# GRF11 (14-3-3-like protein GF14 omicron) in Arabidopsis thaliana

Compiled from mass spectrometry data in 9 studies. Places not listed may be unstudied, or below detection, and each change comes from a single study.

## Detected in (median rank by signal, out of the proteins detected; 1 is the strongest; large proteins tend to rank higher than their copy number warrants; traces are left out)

seedling (Arabidopsis thaliana with Actinacidiphila bryophytorum): rank 540 of 2400 (1 study)
seedling (Arabidopsis thaliana with Actinacidiphila cocklensis): rank 600 of 2400 (1 study)
seedling: rank 1600 of 3900 (6 studies, 420 to 3500)
whole plant: rank 4400 of 8500 (2 studies, 2400 to 6500)

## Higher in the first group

nitrogen starvation vs control with nitrogen, in atg5 knockout — Arabidopsis thaliana plants — 1.5-fold (n=4)
carbon starvation vs control with carbon, in atg8 nine-gene mutant — Arabidopsis thaliana plants — 2.7-fold (n=4)

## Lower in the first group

ciaf1-1 mutant vs wild type Col-0 — leaves of mature rosette of Arabidopsis thaliana — 1.4-fold (n=2)